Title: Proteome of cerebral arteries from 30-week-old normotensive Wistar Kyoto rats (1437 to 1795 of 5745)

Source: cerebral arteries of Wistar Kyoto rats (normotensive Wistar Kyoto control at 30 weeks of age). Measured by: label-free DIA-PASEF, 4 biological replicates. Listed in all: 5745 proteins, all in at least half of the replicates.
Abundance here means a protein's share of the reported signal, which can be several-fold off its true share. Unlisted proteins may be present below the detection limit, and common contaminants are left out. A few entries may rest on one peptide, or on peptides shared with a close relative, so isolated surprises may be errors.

1437. Aco1 – Cytoplasmic aconitate hydratase: 0.013%
1438. Ap1g1: 0.013%
1439. Drg2: 0.013%
1440. Galnt2: 0.013%
1441. Map6 – Microtubule-associated protein 6: 0.013%
1442. Eif3d – Eukaryotic translation initiation factor 3 subunit D: 0.013%
1443. Sumf2: 0.013%
1444. Kank1: 0.013%
1445. Ufl1 – E3 UFM1-protein ligase 1: 0.013%
1446. Srsf6 – Serine/arginine-rich splicing factor 6: 0.013%
1447. Pacsin3: 0.013%
1448. Abcb8 – Mitochondrial potassium channel ATP-binding subunit: 0.013%
1449. Pde6d: 0.013%
1450. Cobll1: 0.013%
1451. Cd38 – ADP-ribosyl cyclase/cyclic ADP-ribose hydrolase 1: 0.013%
1452. Ndufs8: 0.013%
1453. Nmral1 – NmrA-like family domain-containing protein 1: 0.013%
1454. Timm44 – Mitochondrial import inner membrane translocase subunit TIM44: 0.013%
1455. Ctbp1 – C-terminal-binding protein 1: 0.013%
1456. Ndufab1: 0.013%
1457. Adprs: 0.013%
1458. Exoc7 – Exocyst complex component 7: 0.013%
1459. Uba3 – NEDD8-activating enzyme E1 catalytic subunit: 0.013%
1460. Psap – Prosaposin: 0.013%
1461. Eif3l: 0.013%
1462. Nmi: 0.013%
1463. Slc27a4: 0.013%
1464. Usp7 – Ubiquitin carboxyl-terminal hydrolase 7: 0.013%
1465. F13a1 – Coagulation factor XIII A chain: 0.013%
1466. Cd47 – Leukocyte surface antigen CD47: 0.013%
1467. Eif2s1 – Eukaryotic translation initiation factor 2 subunit 1: 0.013%
1468. Hsph1 – Heat shock protein 105 kDa: 0.013%
1469. Dnaja1 – DnaJ homolog subfamily A member 1: 0.013%
1470. Itfg1 – T-cell immunomodulatory protein: 0.013%
1471. Tmem120a – Transmembrane protein 120A: 0.013%
1472. Ergic1: 0.013%
1473. Ssr3 – Translocon-associated protein subunit gamma: 0.013%
1474. Ppp2r5b – Serine/threonine-protein phosphatase 2A 56 kDa regulatory subunit beta isoform: 0.013%
1475. Hax1 – HCLS1-associated protein X-1: 0.013%
1476. Banf1 – Barrier-to-autointegration factor: 0.013%
1477. Smc3 – Structural maintenance of chromosomes protein 3: 0.013%
1478. Tppp3 – Tubulin polymerization-promoting protein family member 3: 0.013%
1479. Etf1 – Eukaryotic peptide chain release factor subunit 1: 0.013%
1480. Frat2: 0.013%
1481. Akap9: 0.013%
1482. Cct6a: 0.013%
1483. Fkbp9 – Peptidyl-prolyl cis-trans isomerase FKBP9: 0.013%
1484. C3 – Complement C3: 0.013%
1485. Sco1: 0.013%
1486. Paip1: 0.013%
1487. Ptbp3 – Polypyrimidine tract-binding protein 3: 0.013%
1488. Atp2a3 – Sarcoplasmic/endoplasmic reticulum calcium ATPase 3: 0.013%
1489. Septin5 – Septin-5: 0.013%
1490. Gstm1 – Glutathione S-transferase Mu 1: 0.013%
1491. Gpx7: 0.013%
1492. Nbeal1: 0.013%
1493. Rab5c: 0.013%
1494. Ankfy1: 0.013%
1495. Abi2: 0.013%
1496. Armc10 – Armadillo repeat-containing protein 10: 0.013%
1497. Pin1: 0.013%
1498. Prodh: 0.013%
1499. Strn – Striatin: 0.013%
1500. Csnk2a1 – Casein kinase II subunit alpha: 0.013%
1501. Mertk – Tyrosine-protein kinase Mer: 0.013%
1502. Srsf4: 0.013%
1503. Rbm8a – RNA-binding protein 8A: 0.013%
1504. Sec63: 0.013%
1505. Fkbp8 – Peptidyl-prolyl cis-trans isomerase FKBP8: 0.013%
1506. Ptpa: 0.013%
1507. Lyrm4: 0.013%
1508. Thop1 – Thimet oligopeptidase: 0.013%
1509. Plcb4 – 1-phosphatidylinositol 4,5-bisphosphate phosphodiesterase beta-4: 0.013%
1510. Pygl – Glycogen phosphorylase, liver form: 0.013%
1511. Pa2g4 – Proliferation-associated protein 2G4: 0.013%
1512. Preb – Guanine nucleotide-exchange factor SEC12: 0.013%
1513. Memo1 – Protein MEMO1: 0.013%
1514. Naga – Alpha-N-acetylgalactosaminidase: 0.013%
1515. Nfu1: 0.013%
1516. Myef2: 0.012%
1517. Gfer – FAD-linked sulfhydryl oxidase ALR: 0.012%
1518. Fam136a – Protein FAM136A: 0.012%
1519. Cryl1 – Lambda-crystallin homolog: 0.012%
1520. Unc13b – Protein unc-13 homolog B: 0.012%
1521. Mras – Ras-related protein M-Ras: 0.012%
1522. Strap – Serine-threonine kinase receptor-associated protein: 0.012%
1523. Gphn – Gephyrin: 0.012%
1524. Dtnb – Dystrobrevin beta: 0.012%
1525. Farsb: 0.012%
1526. Atp2b2 – Plasma membrane calcium-transporting ATPase 2: 0.012%
1527. Pptc7: 0.012%
1528. Lypla2 – Acyl-protein thioesterase 2: 0.012%
1529. Ndufa13-ps1: 0.012%
1530. Cyp1b1 – Cytochrome P450 1B1: 0.012%
1531. Stx4 – Syntaxin-4: 0.012%
1532. Prep – Prolyl endopeptidase: 0.012%
1533. Tollip – Toll-interacting protein: 0.012%
1534. Neo1 – Neogenin: 0.012%
1535. Cdc42ep1 – Cdc42 effector protein 1: 0.012%
1536. Slc20a2 – Sodium-dependent phosphate transporter 2: 0.012%
1537. Ndufa1: 0.012%
1538. Poglut1 – Protein O-glucosyltransferase 1: 0.012%
1539. Hnrnpdl – Heterogeneous nuclear ribonucleoprotein D-like: 0.012%
1540. Tmx1: 0.012%
1541. Dst: 0.012%
1542. Lnpep – Leucyl-cystinyl aminopeptidase: 0.012%
1543. Pelo – Protein pelota homolog: 0.012%
1544. Smu1 – WD40 repeat-containing protein SMU1: 0.012%
1545. Fga – Fibrinogen alpha chain: 0.012%
1546. P4ha1 – Prolyl 4-hydroxylase subunit alpha-1: 0.012%
1547. Rbpms – RNA-binding protein with multiple splicing: 0.012%
1548. Arhgdib: 0.012%
1549. Vps26a – Vacuolar protein sorting-associated protein 26A: 0.012%
1550. Ptgs1 – Prostaglandin G/H synthase 1: 0.012%
1551. Fau: 0.012%
1552. Itga6: 0.012%
1553. Mrpl12: 0.012%
1554. Mrgprh – Mas-related G-protein coupled receptor member H: 0.012%
1555. LOC100360940: 0.012%
1556. Apoa1 – Apolipoprotein A-I: 0.012%
1557. Trappc8: 0.012%
1558. Srsf2 – Serine/arginine-rich splicing factor 2: 0.012%
1559. Agpat1: 0.012%
1560. Ktn1: 0.012%
1561. Tpr – Nucleoprotein TPR: 0.012%
1562. Kpna3: 0.012%
1563. Hk2 – Hexokinase-2: 0.012%
1564. Cstb – Cystatin-B: 0.012%
1565. Akt1 – RAC-alpha serine/threonine-protein kinase: 0.012%
1566. Atp6v0d1: 0.012%
1567. Eif3h – Eukaryotic translation initiation factor 3 subunit H: 0.012%
1568. Acp2 – Lysosomal acid phosphatase: 0.012%
1569. Slc4a4 – Electrogenic sodium bicarbonate cotransporter 1: 0.012%
1570. Abcf2: 0.012%
1571. Ehbp1l1: 0.012%
1572. Gstt1 – Glutathione S-transferase theta-1: 0.012%
1573. Cd40: 0.012%
1574. Ptk2 – Focal adhesion kinase 1: 0.012%
1575. Tsg101 – Tumor susceptibility gene 101 protein: 0.012%
1576. Asrgl1 – Isoaspartyl peptidase/L-asparaginase: 0.012%
1577. Hsdl1 – Inactive hydroxysteroid dehydrogenase-like protein 1: 0.012%
1578. AC132020.1 – 28S ribosomal protein S36, mitochondrial: 0.012%
1579. Bcs1l: 0.012%
1580. Stxbp3: 0.012%
1581. Actr1a – Alpha-centractin: 0.012%
1582. Itgb3 – Integrin beta-3: 0.012%
1583. Nfs1 – Cysteine desulfurase: 0.012%
1584. Stab1: 0.012%
1585. Txnrd1 – Thioredoxin reductase 1, cytoplasmic: 0.012%
1586. Erlin2 – Erlin-2: 0.012%
1587. Nrip2: 0.012%
1588. Hnrnpc – Heterogeneous nuclear ribonucleoprotein C: 0.012%
1589. Acot7 – Cytosolic acyl coenzyme A thioester hydrolase: 0.012%
1590. Bin1 – Myc box-dependent-interacting protein 1: 0.012%
1591. Rtca: 0.012%
1592. Pgm3: 0.012%
1593. Pdk2 – [Pyruvate dehydrogenase (acetyl-transferring)] kinase isozyme 2, mitochondrial: 0.012%
1594. Pfdn5: 0.012%
1595. Sh3glb2 – Endophilin-B2: 0.012%
1596. Ckap5: 0.012%
1597. RGD1563861: 0.012%
1598. Kyat1 – Kynurenine--oxoglutarate transaminase 1: 0.012%
1599. Rpl6 – Large ribosomal subunit protein eL6: 0.012%
1600. Sgta – Small glutamine-rich tetratricopeptide repeat-containing protein alpha: 0.012%
1601. Actbl2: 0.012%
1602. Plat – Tissue-type plasminogen activator: 0.012%
1603. Commd3 – COMM domain-containing protein 3: 0.012%
1604. Dguok: 0.012%
1605. Itpr3 – Inositol 1,4,5-trisphosphate-gated calcium channel ITPR3: 0.012%
1606. Smim20 – Small integral membrane protein 20: 0.012%
1607. Erc1 – ELKS/Rab6-interacting/CAST family member 1: 0.012%
1608. Snta1: 0.012%
1609. Xpo7: 0.012%
1610. Hgs – Hepatocyte growth factor-regulated tyrosine kinase substrate: 0.012%
1611. Adpgk: 0.012%
1612. Ago2 – Protein argonaute-2: 0.012%
1613. Abcg3l3: 0.012%
1614. Emb – Embigin: 0.012%
1615. Mmrn2: 0.012%
1616. Mag – Myelin-associated glycoprotein: 0.012%
1617. Dstyk – Dual serine/threonine and tyrosine protein kinase: 0.012%
1618. Dnaja3: 0.012%
1619. Ppm1f – Protein phosphatase 1F: 0.012%
1620. Pawr – PRKC apoptosis WT1 regulator protein: 0.012%
1621. Ccdc90b – Coiled-coil domain-containing protein 90B, mitochondrial: 0.012%
1622. Mri1 – Methylthioribose-1-phosphate isomerase: 0.012%
1623. Edc4 – Enhancer of mRNA-decapping protein 4: 0.012%
1624. Emc4: 0.012%
1625. Dnajc11: 0.012%
1626. Sptb: 0.012%
1627. Hexb – Beta-hexosaminidase subunit beta: 0.012%
1628. Renbp – N-acylglucosamine 2-epimerase: 0.012%
1629. Mtor – Serine/threonine-protein kinase mTOR: 0.012%
1630. P2rx7 – P2X purinoceptor 7: 0.011%
1631. Ube2j1: 0.011%
1632. Rer1 – Protein RER1: 0.011%
1633. Daam1: 0.011%
1634. Rhot1 – Mitochondrial Rho GTPase: 0.011%
1635. Dpp3 – Dipeptidyl peptidase 3: 0.011%
1636. Inpp5k: 0.011%
1637. Afap1 – Actin filament-associated protein 1: 0.011%
1638. Epn2 – Epsin-2: 0.011%
1639. Fhl5 – Four and a half LIM domains protein 5: 0.011%
1640. Dhrs7: 0.011%
1641. Luc7l3: 0.011%
1642. Dock11: 0.011%
1643. Pdp1 – [Pyruvate dehydrogenase [acetyl-transferring]]-phosphatase 1, mitochondrial: 0.011%
1644. Arhgef17: 0.011%
1645. Mpc2 – Mitochondrial pyruvate carrier 2: 0.011%
1646. Psmb10 – Proteasome subunit beta type-10: 0.011%
1647. Cyp20a1 – Cytochrome P450 20A1: 0.011%
1648. Cisd2: 0.011%
1649. Timm9 – Mitochondrial import inner membrane translocase subunit Tim9: 0.011%
1650. Copb2 – Coatomer subunit beta': 0.011%
1651. Hexa – Beta-hexosaminidase subunit alpha: 0.011%
1652. Gsr – Glutathione reductase: 0.011%
1653. Cacybp – Calcyclin-binding protein: 0.011%
1654. Rps3 – Small ribosomal subunit protein uS3: 0.011%
1655. Nudt9 – ADP-ribose pyrophosphatase, mitochondrial: 0.011%
1656. Scamp2: 0.011%
1657. Ppp2r5e: 0.011%
1658. Diaph2: 0.011%
1659. Matr3 – Matrin-3: 0.011%
1660. Smim12 – Small integral membrane protein 12: 0.011%
1661. Oxsr1 – Serine/threonine-protein kinase OSR1: 0.011%
1662. Mat2a – S-adenosylmethionine synthase isoform type-2: 0.011%
1663. Arl8b – ADP-ribosylation factor-like protein 8B: 0.011%
1664. Kcnt1 – Potassium channel subfamily T member 1: 0.011%
1665. Hm13: 0.011%
1666. Syn1 – Synapsin-1: 0.011%
1667. Pigs – GPI-anchor transamidase component PIGS: 0.011%
1668. Fmo3 – Flavin-containing monooxygenase 3: 0.011%
1669. Eml1 – Echinoderm microtubule-associated protein-like 1: 0.011%
1670. Myo6: 0.011%
1671. Synpo2l: 0.011%
1672. Abce1: 0.011%
1673. Pde4dip – Myomegalin: 0.011%
1674. Dync1li2 – Cytoplasmic dynein 1 light intermediate chain 2: 0.011%
1675. Afap1l2: 0.011%
1676. Rps6ka3: 0.011%
1677. S100a11 – Protein S100-A11: 0.011%
1678. ENSRNOG00000066660: 0.011%
1679. Rab2b: 0.011%
1680. Pfdn6: 0.011%
1681. Kpna4: 0.011%
1682. Gcat: 0.011%
1683. Ankrd13a: 0.011%
1684. Prkcb – Protein kinase C beta type: 0.011%
1685. Tpd52l2 – Tumor protein D54: 0.011%
1686. Cmbl – Carboxymethylenebutenolidase homolog: 0.011%
1687. Hddc2: 0.011%
1688. Hmgcl – Hydroxymethylglutaryl-CoA lyase, mitochondrial: 0.011%
1689. Ttll12: 0.011%
1690. Ola1 – Obg-like ATPase 1: 0.011%
1691. Acaa1a – 3-ketoacyl-CoA thiolase A, peroxisomal: 0.011%
1692. Akr1b1 – Aldo-keto reductase family 1 member B1: 0.011%
1693. Cdk5rap3 – CDK5 regulatory subunit-associated protein 3: 0.011%
1694. Lig3: 0.011%
1695. Hpx – Hemopexin: 0.011%
1696. Pcolce – Procollagen C-endopeptidase enhancer 1: 0.011%
1697. Rhob – Rho-related GTP-binding protein RhoB: 0.011%
1698. Mrpl51: 0.011%
1699. Cd82 – CD82 antigen: 0.011%
1700. Dhx30 – ATP-dependent RNA helicase DHX30: 0.011%
1701. Ctsh – Pro-cathepsin H: 0.011%
1702. Lrrc47: 0.011%
1703. Slc25a46 – Mitochondrial outer membrane protein SLC25A46: 0.011%
1704. Apoo: 0.011%
1705. Fxr2: 0.011%
1706. Ppm1b – Protein phosphatase 1B: 0.011%
1707. Rasip1: 0.011%
1708. Cyp2u1 – Cytochrome P450 2U1: 0.011%
1709. Sec11c – Signal peptidase complex catalytic subunit SEC11C: 0.011%
1710. Ncln – BOS complex subunit NCLN: 0.011%
1711. Wasl – Actin nucleation-promoting factor WASL: 0.011%
1712. Lactb2 – Endoribonuclease LACTB2: 0.011%
1713. Cops6: 0.011%
1714. Agpat4 – 1-acyl-sn-glycerol-3-phosphate acyltransferase delta: 0.011%
1715. Sorl1 – Sortilin-related receptor: 0.011%
1716. Eef1b2 – Elongation factor 1-beta: 0.011%
1717. Pabpc1 – Polyadenylate-binding protein 1: 0.011%
1718. Cplx2 – Complexin-2: 0.011%
1719. Nup58 – Nucleoporin p58/p45: 0.011%
1720. Fdft1 – Squalene synthase: 0.011%
1721. Rnf31: 0.011%
1722. Sumo4: 0.011%
1723. Hyi: 0.011%
1724. Lgmn – Legumain: 0.011%
1725. Rap2b – Ras-related protein Rap-2b: 0.011%
1726. Taf15: 0.011%
1727. Eci2 – Enoyl-CoA delta isomerase 2: 0.011%
1728. Upp1: 0.011%
1729. Vti1a – Vesicle transport through interaction with t-SNAREs homolog 1A: 0.011%
1730. Abr – Active breakpoint cluster region-related protein: 0.011%
1731. Gpd1l1: 0.011%
1732. Ano1: 0.011%
1733. Psmc4 – 26S proteasome regulatory subunit 6B: 0.011%
1734. Lhfpl6 – LHFPL tetraspan subfamily member 6 protein: 0.011%
1735. Clptm1l: 0.011%
1736. Clcc1 – Chloride channel CLIC-like protein 1: 0.011%
1737. Cdkn2c: 0.011%
1738. Snx1 – Sorting nexin-1: 0.011%
1739. Gsta6 – Glutathione S-transferase A6: 0.011%
1740. Washc5: 0.011%
1741. Dtd1: 0.011%
1742. Apoc1 – Apolipoprotein C-I: 0.011%
1743. Pdlim2 – PDZ and LIM domain protein 2: 0.011%
1744. Stoml2 – Stomatin-like protein 2, mitochondrial: 0.011%
1745. Ppic: 0.01%
1746. Trappc11: 0.01%
1747. Atp6v1d: 0.01%
1748. Emc2 – ER membrane protein complex subunit 2: 0.01%
1749. Rbbp7 – Histone-binding protein RBBP7: 0.01%
1750. Eng: 0.01%
1751. Krt18 – Keratin, type I cytoskeletal 18: 0.01%
1752. Tmtc4: 0.01%
1753. Znf624l – Zinc finger protein 624 like: 0.01%
1754. Aldh1b1 – Aldehyde dehydrogenase X, mitochondrial: 0.01%
1755. Vkorc1 – Vitamin K epoxide reductase complex subunit 1: 0.01%
1756. Rab3a – Ras-related protein Rab-3A: 0.01%
1757. Pam – Peptidylglycine alpha-amidating monooxygenase: 0.01%
1758. Atxn2l: 0.01%
1759. Oxsm: 0.01%
1760. Cd2ap – CD2-associated protein: 0.01%
1761. Plscr4: 0.01%
1762. Luc7l2: 0.01%
1763. Gfm1 – Elongation factor G, mitochondrial: 0.01%
1764. Gsta3 – Glutathione S-transferase alpha-3: 0.01%
1765. Slc27a3: 0.01%
1766. Acss2: 0.01%
1767. Uaca: 0.01%
1768. Phex: 0.01%
1769. Nap1l4 – Nucleosome assembly protein 1-like 4: 0.01%
1770. Mapk14 – Mitogen-activated protein kinase 14: 0.01%
1771. Gnl1 – Guanine nucleotide-binding protein-like 1: 0.01%
1772. Ruvbl2: 0.01%
1773. Pnpla7 – Patatin-like phospholipase domain-containing protein 7: 0.01%
1774. Ppp5c – Serine/threonine-protein phosphatase 5: 0.01%
1775. Lsm7: 0.01%
1776. Stk38l: 0.01%
1777. Lmf2 – Lipase maturation factor 2: 0.01%
1778. Hyal2 – Hyaluronidase-2: 0.01%
1779. Psmb2 – Proteasome subunit beta type-2: 0.01%
1780. Ptdss1 – Phosphatidylserine synthase 1: 0.01%
1781. Ostf1 – Osteoclast-stimulating factor 1: 0.01%
1782. Psmb7 – Proteasome subunit beta type-7: 0.01%
1783. Yipf5 – Protein YIPF5: 0.01%
1784. Snrpd3: 0.01%
1785. Fnbp1 – Formin-binding protein 1: 0.01%
1786. Serpine2 – Glia-derived nexin: 0.01%
1787. Dcxr – L-xylulose reductase: 0.01%
1788. Wbp2 – WW domain-binding protein 2: 0.01%
1789. Arf6 – ADP-ribosylation factor 6: 0.01%
1790. Exoc8 – Exocyst complex component 8: 0.01%
1791. Cirbp – Cold-inducible RNA-binding protein: 0.01%
1792. Pdpr: 0.01%
1793. Ssbp1 – Single-stranded DNA-binding protein, mitochondrial: 0.01%
1794. Chl1: 0.01%
1795. Luc7l: 0.01%